# PF3D7_1025600 Cytochrome c oxidase copper chaperone, putative in Plasmodium falciparum [Q8IJE6]

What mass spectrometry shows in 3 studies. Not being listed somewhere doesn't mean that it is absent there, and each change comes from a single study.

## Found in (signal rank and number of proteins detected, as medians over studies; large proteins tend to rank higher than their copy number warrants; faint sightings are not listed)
cultured cells — #830 of 4200 (1 study)
gametocytes — #1100 of 4300 (1 study)
asexual blood stage (Plasmodium falciparum with Homo sapiens) — #1600 of 5900 (1 study)

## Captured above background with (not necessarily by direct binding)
streptavidin pull-downs from Plasmodium falciparum 3D7 blood-stage parasites expressing 2xFKBP-PfVAP and FRB-miniTurbo; rapalog-induced miniTurbo recruitment to PfVAP vs no rapalog: 2.2-fold (n=3)